## PF3D7_0307700 Uncharacterized protein in Plasmodium falciparum

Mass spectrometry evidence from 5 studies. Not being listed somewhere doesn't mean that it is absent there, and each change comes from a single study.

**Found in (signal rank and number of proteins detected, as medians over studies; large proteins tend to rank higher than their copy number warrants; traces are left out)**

  gametocytes — no. 1700 of 4300 (1 study)
  cultured cells — no. 1700 of 3800 (2 studies, 1500 to 1800)
  cultured cells (Plasmodium falciparum with Homo sapiens) — no. 1700 of 2500 (1 study)
  asexual blood stage (Plasmodium falciparum with Homo sapiens) — no. 2800 of 5900 (1 study)

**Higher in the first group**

  GID1 knockout vs wild type [Plasmodium falciparum parasites in cultured human red blood cells, whole cell lysate]: 1.6x (n=5)
  GID2 knockout vs wild type [Plasmodium falciparum parasites in cultured human red blood cells, whole cell lysate]: 2.2x (n=5)

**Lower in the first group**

  DPL deletion vs wild type, day 12 [Plasmodium falciparum IGP2 gametocytes in cultured human red blood cells]: 1.5x (n=4)

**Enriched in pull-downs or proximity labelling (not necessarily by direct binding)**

  PhIL1-BirA-GFP with biotin vs wild-type 3D7 with biotin [streptavidin pull-downs from Plasmodium falciparum PfPhIL1-BirA-GFP blood-stage parasites vs streptavidin pull-downs from Plasmodium falciparum 3D7 blood-stage parasites]: 2.6x (n=2)